**CDCA8 – Borealin in Gallus gallus**

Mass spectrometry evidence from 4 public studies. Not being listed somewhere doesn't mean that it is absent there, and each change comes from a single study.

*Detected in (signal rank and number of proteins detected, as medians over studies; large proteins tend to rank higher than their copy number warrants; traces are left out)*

- bursa of Fabricius (Gallus gallus with Reticuloendotheliosis virus): #1100 of 5600 (1 study)
- midbrain: #2000 of 5800 (1 study)
- DT40 cells: #3000 of 5100 (2 studies, 2200 to 3800)